Trypanosoma cruzi TCDM_06519 (UDP-glucose:glycoprotein glucosyltransferase)

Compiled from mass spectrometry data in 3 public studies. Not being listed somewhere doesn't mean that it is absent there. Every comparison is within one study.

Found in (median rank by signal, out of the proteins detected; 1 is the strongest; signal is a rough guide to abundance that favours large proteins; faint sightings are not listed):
cultured cells (Trypanosoma cruzi with Rattus norvegicus) [#340 of 3100 (1 study)]
cultured cells [#1100 of 3200 (3 studies, 710 to 1200)]

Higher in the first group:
amastigotes vs epimastigotes [Trypanosoma cruzi Sylvio X10 amastigotes purified from infected H9-C2 cardiomyocyte cultures vs Trypanosoma cruzi Sylvio X10 epimastigotes from axenic culture]: 2.3× (n=4)
cell-derived trypomastigotes vs epimastigotes [Trypanosoma cruzi Sylvio X10 cell culture-derived trypomastigotes from infected H9-C2 cardiomyocyte cultures vs Trypanosoma cruzi Sylvio X10 epimastigotes from axenic culture]: 6.2× (n=4)